## RPS6KA1 (Ribosomal protein S6 kinase), Cavia porcellus [A0A286XTG7]

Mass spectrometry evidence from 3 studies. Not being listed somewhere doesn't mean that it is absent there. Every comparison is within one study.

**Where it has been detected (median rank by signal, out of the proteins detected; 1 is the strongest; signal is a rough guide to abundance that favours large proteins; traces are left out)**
- cochlea — rank 810 of 1300 (1 study)
- choroid — rank 3800 of 6700 (1 study)

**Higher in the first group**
- aortic constriction plus isoproterenol heart failure vs sham control — left ventricle free wall of guinea pig hearts — 1.6× (n=4)